**ADCK4 – AarF domain-containing protein kinase 4 in Mus musculus [E9QLB8]**

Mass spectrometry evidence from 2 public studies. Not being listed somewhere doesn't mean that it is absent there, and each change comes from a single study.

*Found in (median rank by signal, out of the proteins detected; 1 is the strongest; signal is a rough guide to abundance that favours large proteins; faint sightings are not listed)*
* cortical astrocytes: no. 2400 of 6500 (1 study)
* N9 microglia: no. 3300 of 6300 (1 study)
* NSC-34 cells: no. 3500 of 6300 (1 study)

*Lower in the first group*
* Ndufs4 knockout vs non-targeting control — allograft tumors of mouse melanoma cells grown in C57BL/6 mice — 1.4-fold (n=4)